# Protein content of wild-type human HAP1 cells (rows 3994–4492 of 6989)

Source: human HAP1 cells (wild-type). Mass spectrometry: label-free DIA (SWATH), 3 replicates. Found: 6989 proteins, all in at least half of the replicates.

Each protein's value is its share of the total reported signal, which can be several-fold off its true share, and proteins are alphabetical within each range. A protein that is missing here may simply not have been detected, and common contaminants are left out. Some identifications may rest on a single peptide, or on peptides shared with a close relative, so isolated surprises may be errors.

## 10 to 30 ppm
ABHD16A [O95870]; ABRAXAS2 [Q15018]; ABT1 [Q9ULW3]; ACAP2 [Q15057]; ACBD5 [Q5T8D3]; ACP2 [P11117]; ACSS1 [Q9NUB1]; ACTMAP [Q5BKX5]; ACTR1B [P42025]; ACTR6 [Q9GZN1]; AFG2B [Q9BVQ7]; AKAP9 [Q99996]; AKR1D1 [P51857]; ALCAM [Q13740].
ALG12 [Q9BV10]; ALG13 [Q9NP73]; ALG3 [Q92685]; AMDHD2 [Q9Y303]; AMFR [Q9UKV5]; ANKS1A [Q92625]; ANO10 [Q9NW15]; AP3M2 [P53677]; APAF1 [O14727]; APBB1 [O00213]; APPL2 [Q8NEU8]; ARAP1 [Q96P48]; ARHGAP5 [Q13017]; ARHGEF10 [O15013].
ARHGEF18 [Q6ZSZ5]; ARID2 [Q68CP9]; ARL5B [Q96KC2]; ARMC10 [Q8N2F6]; ASB6 [Q9NWX5]; ASPSCR1 [Q9BZE9]; ASS1 [P00966]; ATAD5 [Q96QE3]; ATF7IP [Q6VMQ6]; ATG9A [Q7Z3C6]; ATN1 [P54259]; ATP1A3 [P13637]; B3GAT3 [O94766]; B4GALT1 [P15291].
BACC1 [Q8IXM2]; BAIAP2L1 [Q9UHR4]; BBX [Q8WY36]; BCKDHA [P12694]; BCL2L1 [Q07817]; BCOR [Q6W2J9]; BCORL1 [Q5H9F3]; BDH1 [Q02338]; BEND3 [Q5T5X7]; BID [P55957]; BLOC1S1 [P78537]; BMI1 [P35226]; BPGM [P07738]; BRAP [Q7Z569].
C1QL4 [Q86Z23]; C2orf49 [Q9BVC5]; CACNA2D2 [Q9NY47]; CACTIN [Q8WUQ7]; CASP2 [P42575]; CBR4 [Q8N4T8]; CCDC85C [A6NKD9]; CCNT1 [O60563]; CCNYL1 [Q8N7R7]; CDC6 [Q99741]; CDCA7L [Q96GN5]; CDYL [Q9Y232]; CENPE [Q02224]; CENPM [Q9NSP4].
CEP120 [Q8N960]; CEP192 [Q8TEP8]; CEP41 [Q9BYV8]; CEP43 [O95684]; CEP78 [Q5JTW2]; CEP97 [Q8IW35]; CERT1 [Q9Y5P4]; CFAP45 [Q9UL16]; CHD2 [O14647]; CHTF18 [Q8WVB6]; CHUK [O15111]; CIP2A [Q8TCG1]; CLN5 [O75503]; CLSPN [Q9HAW4].
CMAS [Q8NFW8]; CNNM3 [Q8NE01]; CNOT6L [Q96LI5]; COG1 [Q8WTW3]; COG5 [Q9UP83]; COL6A2 [P12110]; COQ8A [Q8NI60]; CPNE8 [Q86YQ8]; CRADD [P78560]; CRBN [Q96SW2]; CSGALNACT2 [Q8N6G5]; CTU1 [Q7Z7A3]; CUTC [Q9NTM9]; CWC27 [Q6UX04].
CXXC1 [Q9P0U4]; CYB5R1 [Q9UHQ9]; CYFIP2 [Q96F07]; CYP20A1 [Q6UW02]; CYSTM1 [Q9H1C7]; CYTH1 [Q15438]; DCTN5 [Q9BTE1]; DCUN1D4 [Q92564]; DDHD2 [O94830]; DDX59 [Q5T1V6]; DEGS1 [O15121]; DGCR8 [Q8WYQ5]; DGLUCY [Q7Z3D6]; DHRS11 [Q6UWP2].
DHRS3 [O75911]; DIP2A [Q14689]; DIS3L2 [Q8IYB7]; DNAJC1 [Q96KC8]; DNAJC13 [O75165]; DNAJC17 [Q9NVM6]; DNASE2 [O00115]; DOCK1 [Q14185]; DPP8 [Q6V1X1]; DPPA4 [Q7L190]; DPY19L4 [Q7Z388]; DROSHA [Q9NRR4]; DSN1 [Q9H410]; DUS2 [Q9NX74].
DVL2 [O14641]; ECE1 [P42892]; ECSIT [Q9BQ95]; EIF2AK4 [Q9P2K8]; ELOVL1 [Q9BW60]; ELOVL7 [A1L3X0]; EML2 [O95834]; EPB41L5 [Q9HCM4]; EPHA4 [P54764]; ERBIN [Q96RT1]; ERG28 [Q9UKR5]; ERLEC1 [Q96DZ1]; ERMP1 [Q7Z2K6]; ETNK1 [Q9HBU6].
EXOG [Q9Y2C4]; FAM111B [Q6SJ93]; FBLN1 [P23142]; FBXO30 [Q8TB52]; FDX1 [P10109]; FHL3 [Q13643]; FIRRM [Q9NSG2]; FLVCR1 [Q9Y5Y0]; FTSJ1 [Q9UET6]; FUCA2 [Q9BTY2]; FUT8 [Q9BYC5]; FYTTD1 [Q96QD9]; GAB1 [Q13480]; GCA [P28676].
GDPD1 [Q8N9F7]; GID8 [Q9NWU2]; GLT8D1 [Q68CQ7]; GOSR1 [O95249]; GPC1 [P35052]; GRAMD1A [Q96CP6]; GSE1 [Q14687]; GSKIP [Q9P0R6]; GSTM2 [P28161]; GTF2H4 [Q92759]; GTPBP10 [A4D1E9]; GTSE1 [Q9NYZ3]; GUSB [P08236]; HACL1 [Q9UJ83].
HARS2 [P49590]; HAUS2 [Q9NVX0]; HERC1 [Q15751]; HJURP [Q8NCD3]; HMCES [Q96FZ2]; HMGCL [P35914]; HOOK2 [Q96ED9]; HOOK3 [Q86VS8]; HSD17B8 [Q92506]; HSF1 [Q00613]; HTRA2 [O43464]; IAH1 [Q2TAA2]; IBA57 [Q5T440]; IFT74 [Q96LB3].
IGFBP2 [P18065]; ILRUN [Q9H6K1]; IMPACT [Q9P2X3]; INPP4A [Q96PE3]; INTS6 [Q9UL03]; IP6K1 [Q92551]; ISCA1 [Q9BUE6]; ITGA2 [P17301]; JAK1 [P23458]; JMY [Q8N9B5]; KATNB1 [Q9BVA0]; KCTD5 [Q9NXV2]; KDM2B [Q8NHM5]; KDM3A [Q9Y4C1].
KIF15 [Q9NS87]; KIF18A [Q8NI77]; KIF21A [Q7Z4S6]; KIF3B [O15066]; KLC4 [Q9NSK0]; L3HYPDH [Q96EM0]; L3MBTL3 [Q96JM7]; LACTB [P83111]; LANCL2 [Q9NS86]; LCMT1 [Q9UIC8]; LDLRAP1 [Q5SW96]; LIG4 [P49917]; LLGL2 [Q6P1M3]; LNPEP [Q9UIQ6].
LRCH2 [Q5VUJ6]; LRRC20 [Q8TCA0]; LTV1 [Q96GA3]; MAEA [Q7L5Y9]; MAP1A [P78559]; MAP7 [Q14244]; MAPK9 [P45984]; MCM9 [Q9NXL9]; MDP1 [Q86V88]; MECR [Q9BV79]; METTL26 [Q96S19]; MICAL3 [Q7RTP6]; MICOS13 [Q5XKP0]; MIEF1 [Q9NQG6].
MIF4GD [A9UHW6]; MINDY3 [Q9H8M7]; MLLT1 [Q03111]; MLST8 [Q9BVC4]; MMADHC [Q9H3L0]; MORC2 [Q9Y6X9]; MPC2 [O95563]; MPHOSPH8 [Q99549]; MRPS12 [O15235]; MTERF3 [Q96E29]; MTF2 [Q9Y483]; MTFR1 [Q15390]; MTPAP [Q9NVV4]; MVK [Q03426].
MYLK [Q15746]; MYO1D [O94832]; NAA16 [Q6N069]; NAA30 [Q147X3]; NAB2 [Q15742]; NADK [O95544]; NADK2 [Q4G0N4]; NANP [Q8TBE9]; NBAS [A2RRP1]; NCAPH2 [Q6IBW4]; NCKIPSD [Q9NZQ3]; NCOA6 [Q14686]; NDUFA11 [Q86Y39]; NDUFAF1 [Q9Y375].
NDUFAF7 [Q7L592]; NEDD1 [Q8NHV4]; NEO1 [Q92859]; NEPRO [Q6NW34]; NF2 [P35240]; NFATC1 [O95644]; NHP2 [Q9NX24]; NIPSNAP3A [Q9UFN0]; NKIRAS2 [Q9NYR9]; NMNAT1 [Q9HAN9]; NOL8 [Q76FK4]; NOTCH2 [Q04721]; NOVA1 [P51513]; NOVA2 [Q9UNW9].
NPC1 [O15118]; NR2F6 [P10588]; NSMCE4A [Q9NXX6]; NT5C3B [Q969T7]; NTHL1 [P78549]; NUB1 [Q9Y5A7]; NUDT15 [Q9NV35]; NUDT19 [A8MXV4]; NUDT8 [Q8WV74]; OARD1 [Q9Y530]; OSBPL3 [Q9H4L5]; OSBPL6 [Q9BZF3]; OXNAD1 [Q96HP4]; P3H3 [Q8IVL6].
PALD1 [Q9ULE6]; PARD3 [Q8TEW0]; PARL [Q9H300]; PCBP3 [P57721]; PCIF1 [Q9H4Z3]; PCLAF [Q15004]; PDSS1 [Q5T2R2]; PFKFB4 [Q16877]; PGM2L1 [Q6PCE3]; PHC2 [Q8IXK0]; PHF2 [O75151]; PHF3 [Q92576]; PIAS1 [O75925]; PIAS2 [O75928].
PIGO [Q8TEQ8]; PIGU [Q9H490]; PKP2 [Q99959]; PLEKHA7 [Q6IQ23]; PLIN2 [Q99541]; PMS1 [P54277]; POGK [Q9P215]; POGLUT1 [Q8NBL1]; POLE2 [P56282]; POLR3B [Q9NW08]; POLR3E [Q9NVU0]; POLR3F [Q9H1D9]; POMGNT2 [Q8NAT1]; POP4 [O95707].
PPOX [P50336]; PPP3CC [P48454]; PPT2 [Q9UMR5]; PRKAA2 [P54646]; PRMT6 [Q96LA8]; PRORP [O15091]; PRR36 [Q9H6K5]; PRRC1 [Q96M27]; PTAR1 [Q7Z6K3]; PTCD2 [Q8WV60]; PTPN12 [Q05209]; PTPN2 [P17706]; PTS [Q03393]; PUM2 [Q8TB72].
PWWP2A [Q96N64]; PYCARD [Q9ULZ3]; PYCR3 [Q53H96]; Q6ZSR9 (Uncharacterized protein FLJ45252); QRSL1 [Q9H0R6]; QSER1 [Q2KHR3]; R3HDM1 [Q15032]; RAB11A [P62491]; RAB29 [O14966]; RAB34 [Q9BZG1]; RABGEF1 [Q9UJ41]; RABL3 [Q5HYI8]; RAD51C [O43502]; RADIL [Q96JH8].
RANBP9 [Q96S59]; RANGRF [Q9HD47]; RAP2C [Q9Y3L5]; RBBP6 [Q7Z6E9]; RBM15B [Q8NDT2]; RDH14 [Q9HBH5]; RETREG3 [Q86VR2]; RETSAT [Q6NUM9]; RFK [Q969G6]; RHOT1 [Q8IXI2]; RILPL1 [Q5EBL4]; RING1 [Q06587]; RIOK2 [Q9BVS4]; RIOX2 [Q8IUF8].
RIPK2 [O43353]; RNF169 [Q8NCN4]; ROMO1 [P60602]; RPP25 [Q9BUL9]; RPP25L [Q8N5L8]; RPS6KB1 [P23443]; RPTOR [Q8N122]; RRP7A [Q9Y3A4]; RSL24D1 [Q9UHA3]; RSPRY1 [Q96DX4]; RSRC1 [Q96IZ7]; RSRC2 [Q7L4I2]; RUSF1 [Q96GQ5]; RYBP [Q8N488].
SALL2 [Q9Y467]; SAMD1 [Q6SPF0]; SAP130 [Q9H0E3]; SATB1 [Q01826]; SCFD2 [Q8WU76]; SDC2 [P34741]; SDE2 [Q6IQ49]; SDF2 [Q99470]; SELENOS [Q9BQE4]; SEPTIN4 [O43236]; SERINC1 [Q9NRX5]; SETD1A [O15047]; SETD7 [Q8WTS6]; SFXN4 [Q6P4A7].
SGF29 [Q96ES7]; SGPL1 [O95470]; SH3BP4 [Q9P0V3]; SIRT5 [Q9NXA8]; SKA1 [Q96BD8]; SLAIN2 [Q9P270]; SLC1A4 [P43007]; SLC25A33 [Q9BSK2]; SLC33A1 [O00400]; SLC39A7 [Q92504]; SLC4A2 [P04920]; SLC6A6 [P31641]; SLC7A11 [Q9UPY5]; SLC7A2 [P52569].
SLC9A6 [Q92581]; SLU7 [O95391]; SLX9 [Q9NSI2]; SMAD3 [P84022]; SMG8 [Q8ND04]; SNAP29 [O95721]; SNAPC4 [Q5SXM2]; SNF8 [Q96H20]; SNX4 [O95219]; SPAST [Q9UBP0]; SPIN1 [Q9Y657]; SPINDOC [Q9BUA3]; SPNS1 [Q9H2V7]; SPTBN4 [Q9H254].
SRCAP [Q6ZRS2]; SRFBP1 [Q8NEF9]; SRGAP2 [O75044]; STAM2 [O75886]; STEAP3 [Q658P3]; STIM1 [Q13586]; STX16 [O14662]; STX3 [Q13277]; SUPT4H1 [P63272]; SYNRG [Q9UMZ2]; TAF5 [Q15542]; TAF6 [P49848]; TAOK3 [Q9H2K8]; TBC1D13 [Q9NVG8].
TBC1D24 [Q9ULP9]; TBC1D2B [Q9UPU7]; TBC1D4 [O60343]; TBC1D5 [Q92609]; TBP [P20226]; TBPL1 [P62380]; TCEA2 [Q15560]; TCF12 [Q99081]; TDRD7 [Q8NHU6]; TFB1M [Q8WVM0]; TFDP1 [Q14186]; TGFBRAP1 [Q8WUH2]; THADA [Q6YHU6]; THAP11 [Q96EK4].
TIAM2 [Q8IVF5]; TMED1 [Q13445]; TMED3 [Q9Y3Q3]; TMEM106B [Q9NUM4]; TMEM131L [A2VDJ0]; TMEM201 [Q5SNT2]; TMEM209 [Q96SK2]; TMEM65 [Q6PI78]; TMUB1 [Q9BVT8]; TONSL [Q96HA7]; TOR1A [O14656]; TOX4 [O94842]; TPBG [Q13641]; TRAPPC8 [Q9Y2L5].
TRIM11 [Q96F44]; TRIM2 [Q9C040]; TRIM65 [Q6PJ69]; TRIO [O75962]; TRIP11 [Q15643]; TRIT1 [Q9H3H1]; TSC22D1 [Q15714]; TST [Q16762]; TTC5 [Q8N0Z6]; TTF1 [Q15361]; TTI1 [O43156]; TTI2 [Q6NXR4]; TUSC2 [O75896]; TXNL4B [Q9NX01].
TYMP [P19971]; UACA [Q9BZF9]; UBAC1 [Q9BSL1]; UBL7 [Q96S82]; UCK1 [Q9HA47]; URM1 [Q9BTM9]; USP28 [Q96RU2]; USP32 [Q8NFA0]; USP37 [Q86T82]; USP46 [P62068]; VARS2 [Q5ST30]; VAV2 [P52735]; VMA22 [Q96NT0]; VMP1 [Q96GC9].
VPS8 [Q8N3P4]; WBP2 [Q969T9]; WDR13 [Q9H1Z4]; WDR54 [Q9H977]; WDR55 [Q9H6Y2]; WDR7 [Q9Y4E6]; WDR83 [Q9BRX9]; WRAP53 [Q9BUR4]; WTAP [Q15007]; XPR1 [Q9UBH6]; YIF1B [Q5BJH7]; ZBED1 [O96006]; ZBTB33 [Q86T24]; ZBTB8OS [Q8IWT0].
ZFC3H1 [O60293]; ZNF462 [Q96JM2]; ZNF516 [Q92618]; ZNF589 [Q86UQ0]; ZNF609 [O15014]; ZNF668 [Q96K58]; ZNF687 [Q8N1G0]; ZNF787 [Q6DD87]; ZWINT [O95229].